## samm50 – Sorting and assembly machinery component 50 homolog in Xenopus tropicalis

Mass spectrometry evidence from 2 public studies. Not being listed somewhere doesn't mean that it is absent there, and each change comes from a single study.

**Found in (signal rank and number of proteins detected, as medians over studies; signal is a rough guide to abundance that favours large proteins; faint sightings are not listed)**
embryo | rank 790 of 1900 (1 study)
toe tip | rank 1200 of 2300 (1 study)

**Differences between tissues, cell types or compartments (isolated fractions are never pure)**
Xenopus tropicalis | clawless outer toe tips vs back skin | 7.6-fold higher (n=3)